**Bacteroides thetaiotaomicron BT_0451 – SusD homolog**

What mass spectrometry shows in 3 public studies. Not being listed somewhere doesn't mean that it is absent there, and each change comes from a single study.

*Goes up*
- egg-white protein vs glucose as sole carbon source — Bacteroides thetaiotaomicron VPI-5482 cultures in minimal medium — quantified only in Egg white (n=3)
- mucin vs glucose as sole carbon source — Bacteroides thetaiotaomicron VPI-5482 cultures in minimal medium — quantified only in Mucin (n=3)
- egg-white protein vs yeast protein as sole carbon source — Bacteroides thetaiotaomicron VPI-5482 cultures in minimal medium — 4.4x (n=4)

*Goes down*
- glucose-6-phosphate dehydrogenase (BT1221) deletion vs wild type — outer membrane vesicles from cultures of Bacteroides thetaiotaomicron VPI-5482 — 4.9x (n=5)
- rokA (glucokinase) deletion vs wild type — whole cells of Bacteroides thetaiotaomicron VPI-5482 — quantified only in wild type (n=5)